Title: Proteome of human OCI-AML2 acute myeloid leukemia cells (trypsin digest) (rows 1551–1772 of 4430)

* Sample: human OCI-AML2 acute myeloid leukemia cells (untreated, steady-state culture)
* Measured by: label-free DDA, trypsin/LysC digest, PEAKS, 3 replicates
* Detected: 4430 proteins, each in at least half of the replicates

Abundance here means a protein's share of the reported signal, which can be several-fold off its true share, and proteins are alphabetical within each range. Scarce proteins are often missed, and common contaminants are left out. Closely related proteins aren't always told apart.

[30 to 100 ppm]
AAAS (Aladin) [Q9NRG9]; AATF (Protein AATF) [Q9NY61]; ACAP2 (Arf-GAP with coiled-coil, ANK repeat and PH domain-containing protein 2) [Q15057]; ACSS1 (Acetyl-coenzyme A synthetase 2-like, mitochondrial) [Q9NUB1]; ACYP1 (Acylphosphatase-1) [P07311]; AIF1 (Allograft inflammatory factor 1) [P55008]; AK6 (Adenylate kinase isoenzyme 6) [Q9Y3D8]; AKAP8 (A-kinase anchor protein 8) [O43823]; AP3S1 (AP-3 complex subunit sigma-1) [Q92572]; ARAP1 (Arf-GAP with Rho-GAP domain, ANK repeat and PH domain-containing protein 1) [Q96P48]; ARFGEF1 (Brefeldin A-inhibited guanine nucleotide-exchange protein 1) [Q9Y6D6]; ARHGAP15 (Rho GTPase-activating protein 15) [Q53QZ3]; ASH2L (Set1/Ash2 histone methyltransferase complex subunit ASH2) [Q9UBL3]; ASMTL (Probable bifunctional dTTP/UTP pyrophosphatase/methyltransferase protein) [O95671]; ATL3 (Atlastin-3) [Q6DD88]; ATP6V1C1 (V-type proton ATPase subunit C 1) [P21283]; AURKB (Aurora kinase B) [Q96GD4]; BTAF1 (TATA-binding protein-associated factor 172) [O14981]; C11orf98 (Uncharacterized protein C11orf98) [E9PRG8]; CBL (E3 ubiquitin-protein ligase CBL) [P22681]; CCDC43 (Coiled-coil domain-containing protein 43) [Q96MW1]; CCZ1 (Vacuolar fusion protein CCZ1 homolog) [P86791]; CD2AP (CD2-associated protein) [Q9Y5K6].
CD99 (CD99 antigen) [P14209]; CERT1 (Ceramide transfer protein) [Q9Y5P4]; CFAP20 (Cilia- and flagella-associated protein 20) [Q9Y6A4]; CHEK1 (Serine/threonine-protein kinase Chk1) [O14757]; CHMP1A (Charged multivesicular body protein 1a) [Q9HD42]; CHTOP (Chromatin target of PRMT1 protein) [Q9Y3Y2]; COA6 (Cytochrome c oxidase assembly factor 6 homolog) [Q5JTJ3]; COIL (Coilin) [P38432]; COPG2 (Coatomer subunit gamma-2) [Q9UBF2]; COPZ1 (Coatomer subunit zeta-1) [P61923]; CPSF3 (Cleavage and polyadenylation specificity factor subunit 3) [Q9UKF6]; CTSB (Cathepsin B) [P07858]; CTSZ (Cathepsin Z) [Q9UBR2]; CUL4B (Cullin-4B) [Q13620]; CWC27 (Spliceosome-associated protein CWC27 homolog) [Q6UX04]; DCAF1 (DDB1- and CUL4-associated factor 1) [Q9Y4B6]; DCAF7 (DDB1- and CUL4-associated factor 7) [P61962]; DDRGK1 (DDRGK domain-containing protein 1) [Q96HY6]; DDT (D-dopachrome decarboxylase) [P30046]; DDX1 (ATP-dependent RNA helicase DDX1) [Q92499]; DDX24 (ATP-dependent RNA helicase DDX24) [Q9GZR7]; DDX51 (ATP-dependent RNA helicase DDX51) [Q8N8A6]; DNAJC3 (DnaJ homolog subfamily C member 3) [Q13217].
DNPEP (Aspartyl aminopeptidase) [Q9ULA0]; DYNLRB1 (Dynein light chain roadblock-type 1) [Q9NP97]; EIPR1 (EARP and GARP complex-interacting protein 1) [Q53HC9]; EMC1 (ER membrane protein complex subunit 1) [Q8N766]; EML2 (Echinoderm microtubule-associated protein-like 2) [O95834]; ENY2 (Transcription and mRNA export factor ENY2) [Q9NPA8]; EXOSC3 (Exosome complex component RRP40) [Q9NQT5]; EXOSC8 (Exosome complex component RRP43) [Q96B26]; EXOSC9 (Exosome complex component RRP45) [Q06265]; FAF1 (FAS-associated factor 1) [Q9UNN5]; FAHD1 (Oxaloacetate tautomerase FAHD1, mitochondrial) [Q6P587]; FAM162A (Protein FAM162A) [Q96A26]; FOXK1 (Forkhead box protein K1) [P85037]; FTSJ1 (tRNA (cytidine(32)/guanosine(34)-2'-O)-methyltransferase) [Q9UET6]; GABPA (GA-binding protein alpha chain) [Q06546]; GAK (Cyclin-G-associated kinase) [O14976]; GET3 (ATPase GET3) [O43681]; GHITM (Growth hormone-inducible transmembrane protein) [Q9H3K2]; GIT1 (ARF GTPase-activating protein GIT1) [Q9Y2X7]; GLA (Alpha-galactosidase A) [P06280]; GLRX5 (Glutaredoxin-related protein 5, mitochondrial) [Q86SX6]; GM2A (Ganglioside GM2 activator) [P17900]; GMPR2 (GMP reductase 2) [Q9P2T1].
GNB4 (Guanine nucleotide-binding protein subunit beta-4) [Q9HAV0]; GNL2 (Nucleolar GTP-binding protein 2) [Q13823]; GNPAT (Dihydroxyacetone phosphate acyltransferase) [O15228]; GOLGA3 (Golgin subfamily A member 3) [Q08378]; GOLPH3 (Golgi phosphoprotein 3) [Q9H4A6]; GPX7 (Glutathione peroxidase 7) [Q96SL4]; GTF2B (Transcription initiation factor IIB) [Q00403]; HK3 (Hexokinase-3) [P52790]; HMGCL (Hydroxymethylglutaryl-CoA lyase, mitochondrial) [P35914]; HMGCS1 (Hydroxymethylglutaryl-CoA synthase, cytoplasmic) [Q01581]; IGSF1 (Immunoglobulin superfamily member 1) [Q8N6C5]; ILK (Scaffold protein ILK) [Q13418]; IMP4 (U3 small nucleolar ribonucleoprotein protein IMP4) [Q96G21]; INCENP (Inner centromere protein) [Q9NQS7]; INTS3 (Integrator complex subunit 3) [Q68E01]; ISOC2 (Isochorismatase domain-containing protein 2) [Q96AB3]; IWS1 (Protein IWS1 homolog) [Q96ST2]; JPT1 (Jupiter microtubule associated homolog 1) [Q9UK76]; KIF11 (Kinesin-like protein KIF11) [P52732]; KYAT3 (Kynurenine--oxoglutarate transaminase 3) [Q6YP21]; LARP7 (La-related protein 7) [Q4G0J3]; LMNA (Prelamin-A/C) [P02545]; LSM1 (U6 snRNA-associated Sm-like protein LSm1) [O15116].
LSM4 (U6 snRNA-associated Sm-like protein LSm4) [Q9Y4Z0]; LSM7 (U6 snRNA-associated Sm-like protein LSm7) [Q9UK45]; LYPLA2 (Acyl-protein thioesterase 2) [O95372]; LYST (Lysosomal-trafficking regulator) [Q99698]; MAP1S (Microtubule-associated protein 1S) [Q66K74]; MAP2K1 (Dual specificity mitogen-activated protein kinase kinase 1) [Q02750]; MCCC1 (Methylcrotonoyl-CoA carboxylase subunit alpha, mitochondrial) [Q96RQ3]; METTL1 (tRNA (guanine-N(7)-)-methyltransferase) [Q9UBP6]; MGST1 (Microsomal glutathione S-transferase 1) [P10620]; MMS19 (MMS19 nucleotide excision repair protein homolog) [Q96T76]; MPI (Mannose-6-phosphate isomerase) [P34949]; MRPL16 (Large ribosomal subunit protein uL16m) [Q9NX20]; MRPL41 (Large ribosomal subunit protein mL41) [Q8IXM3]; MRPS15 (Small ribosomal subunit protein uS15m) [P82914]; MRPS16 (Small ribosomal subunit protein bS16m) [Q9Y3D3]; MRPS28 (Small ribosomal subunit protein bS1m) [Q9Y2Q9]; MRPS34 (Small ribosomal subunit protein mS34) [P82930]; MRPS6 (Small ribosomal subunit protein bS6m) [P82932]; MSH6 (DNA mismatch repair protein Msh6) [P52701]; MSL1 (Male-specific lethal 1 homolog) [Q68DK7]; MT-ATP8 (ATP synthase F(0) complex subunit 8) [P03928]; MTX2 (Metaxin-2) [O75431]; NADK2 (NAD kinase 2, mitochondrial) [Q4G0N4].
NANS (N-acetylneuraminate-9-phosphate synthase) [Q9NR45]; NBN (Nibrin) [O60934]; NCBP3 (Nuclear cap-binding protein subunit 3) [Q53F19]; NCOA5 (Nuclear receptor coactivator 5) [Q9HCD5]; NDUFA9 (NADH dehydrogenase [ubiquinone] 1 alpha subcomplex subunit 9, mitochondrial) [Q16795]; NDUFAF4 (NADH dehydrogenase [ubiquinone] 1 alpha subcomplex assembly factor 4) [Q9P032]; NDUFB4 (NADH dehydrogenase [ubiquinone] 1 beta subcomplex subunit 4) [O95168]; NDUFS4 (NADH dehydrogenase [ubiquinone] iron-sulfur protein 4, mitochondrial) [O43181]; NIBAN1 (Protein Niban 1) [Q9BZQ8]; NIPBL (Nipped-B-like protein) [Q6KC79]; NLE1 (Notchless protein homolog 1) [Q9NVX2]; NOL11 (Nucleolar protein 11) [Q9H8H0]; NONO (Non-POU domain-containing octamer-binding protein) [Q15233]; NOP16 (Nucleolar protein 16) [Q9Y3C1]; NSFL1C (NSFL1 cofactor p47) [Q9UNZ2]; NUP37 (Nucleoporin Nup37) [Q8NFH4]; NUP85 (Nuclear pore complex protein Nup85) [Q9BW27]; OCIAD1 (OCIA domain-containing protein 1) [Q9NX40]; OGT (UDP-N-acetylglucosamine--peptide N-acetylglucosaminyltransferase 110 kDa subunit) [O15294]; OXA1L (Mitochondrial inner membrane protein OXA1L) [Q15070]; PCCB (Propionyl-CoA carboxylase beta chain, mitochondrial) [P05166]; PCYT1A (Choline-phosphate cytidylyltransferase A) [P49585]; PDCL3 (Phosducin-like protein 3) [Q9H2J4].
PDXDC1 (Pyridoxal-dependent decarboxylase domain-containing protein 1) [Q6P996]; PELP1 (Proline-, glutamic acid- and leucine-rich protein 1) [Q8IZL8]; PGM3 (Phosphoacetylglucosamine mutase) [O95394]; PHF5A (PHD finger-like domain-containing protein 5A) [Q7RTV0]; PLP2 (Proteolipid protein 2) [Q04941]; PLRG1 (Pleiotropic regulator 1) [O43660]; PMVK (Phosphomevalonate kinase) [Q15126]; PNPO (Pyridoxine-5'-phosphate oxidase) [Q9NVS9]; PPAN (Suppressor of SWI4 1 homolog) [Q9NQ55]; PPCS (Phosphopantothenate--cysteine ligase) [Q9HAB8]; PPIL1 (Peptidyl-prolyl cis-trans isomerase-like 1) [Q9Y3C6]; PPP1R10 (Serine/threonine-protein phosphatase 1 regulatory subunit 10) [Q96QC0]; PPP1R8 (Nuclear inhibitor of protein phosphatase 1) [Q12972]; PPP2R5D (Serine/threonine-protein phosphatase 2A 56 kDa regulatory subunit delta isoform) [Q14738]; PPP3CA (Protein phosphatase 3 catalytic subunit alpha) [Q08209]; PPP4R2 (Serine/threonine-protein phosphatase 4 regulatory subunit 2) [Q9NY27]; PRKAR2A (cAMP-dependent protein kinase type II-alpha regulatory subunit) [P13861]; PSMD7 (26S proteasome non-ATPase regulatory subunit 7) [P51665]; PSMG1 (Proteasome assembly chaperone 1) [O95456]; PSPH (Phosphoserine phosphatase) [P78330]; PUS7 (Pseudouridylate synthase 7 homolog) [Q96PZ0]; PWP1 (Periodic tryptophan protein 1 homolog) [Q13610]; PYGB (Glycogen phosphorylase, brain form) [P11216].
QRICH1 (Transcriptional regulator QRICH1) [Q2TAL8]; RAB21 (Ras-related protein Rab-21) [Q9UL25]; RAB8A (Ras-related protein Rab-8A) [P61006]; RABL6 (Rab-like protein 6) [Q3YEC7]; RBBP7 (Histone-binding protein RBBP7) [Q16576]; RBM12B (RNA-binding protein 12B) [Q8IXT5]; RCOR1 (REST corepressor 1) [Q9UKL0]; RDX (Radixin) [P35241]; REXO4 (RNA exonuclease 4) [Q9GZR2]; RFC1 (Replication factor C subunit 1) [P35251]; RILPL2 (RILP-like protein 2) [Q969X0]; ROCK1 (Rho-associated protein kinase 1) [Q13464]; RPAP3 (RNA polymerase II-associated protein 3) [Q9H6T3]; SBDS (Ribosome maturation protein SBDS) [Q9Y3A5]; SCAMP1 (Secretory carrier-associated membrane protein 1) [O15126]; SCAMP2 (Secretory carrier-associated membrane protein 2) [O15127]; SCP2 (Sterol carrier protein 2) [P22307]; SELENOH (Selenoprotein H) [Q8IZQ5]; SEPHS1 (Selenide, water dikinase 1) [P49903]; SHMT1 (Serine hydroxymethyltransferase, cytosolic) [P34896]; SIPA1 (Signal-induced proliferation-associated protein 1) [Q96FS4]; SKIC3 (Superkiller complex protein 3) [Q6PGP7]; SKIC8 (Superkiller complex protein 8) [Q9GZS3].
SLC1A4 (Neutral amino acid transporter A) [P43007]; SLC25A20 (Mitochondrial carnitine/acylcarnitine carrier protein) [O43772]; SLC39A7 (Zinc transporter SLC39A7) [Q92504]; SMAP (Small acidic protein) [O00193]; SNRPGP15 (Putative small nuclear ribonucleoprotein G-like protein 15) [A8MWD9]; SPR (Sepiapterin reductase) [P35270]; SPTLC2 (Serine palmitoyltransferase 2) [O15270]; SRGAP2 (SLIT-ROBO Rho GTPase-activating protein 2) [O75044]; STK26 (Serine/threonine-protein kinase 26) [Q9P289]; STRBP (Spermatid perinuclear RNA-binding protein) [Q96SI9]; STX7 (Syntaxin-7) [O15400]; TBCC (Tubulin-specific chaperone C) [Q15814]; TIGAR (Fructose-2,6-bisphosphatase TIGAR) [Q9NQ88]; TIMM10 (Mitochondrial import inner membrane translocase subunit Tim10) [P62072]; TM9SF2 (Transmembrane 9 superfamily member 2) [Q99805]; TMA16 (Translation machinery-associated protein 16) [Q96EY4]; TMA7 (Translation machinery-associated protein 7) [Q9Y2S6]; TMCO1 (Calcium load-activated calcium channel) [Q9UM00]; TMT1B (Thiol S-methyltransferase TMT1B) [Q6UX53]; TRIP6 (Thyroid receptor-interacting protein 6) [Q15654]; TRMT112 (Multifunctional methyltransferase subunit TRM112-like protein) [Q9UI30]; TRMT6 (tRNA (adenine(58)-N(1))-methyltransferase non-catalytic subunit TRM6) [Q9UJA5]; UBA3 (NEDD8-activating enzyme E1 catalytic subunit) [Q8TBC4].
UBL4A (Ubiquitin-like protein 4A) [P11441]; UBR7 (Putative E3 ubiquitin-protein ligase UBR7) [Q8N806]; UCHL3 (Ubiquitin carboxyl-terminal hydrolase isozyme L3) [P15374]; UFD1 (Ubiquitin recognition factor in ER-associated degradation protein 1) [Q92890]; UNC45A (Protein unc-45 homolog A) [Q9H3U1]; USP24 (Ubiquitin carboxyl-terminal hydrolase 24) [Q9UPU5]; UTP15 (U3 small nucleolar RNA-associated protein 15 homolog) [Q8TED0]; UTP25 (U3 small nucleolar RNA-associated protein 25 homolog) [Q68CQ4]; VPS4B (Vacuolar protein sorting-associated protein 4B) [O75351]; WDFY1 (WD repeat and FYVE domain-containing protein 1) [Q8IWB7]; WDR18 (WD repeat-containing protein 18) [Q9BV38]; WDR70 (WD repeat-containing protein 70) [Q9NW82]; WDR75 (WD repeat-containing protein 75) [Q8IWA0]; WDR82 (WD repeat-containing protein 82) [Q6UXN9]; WRNIP1 (ATPase WRNIP1) [Q96S55].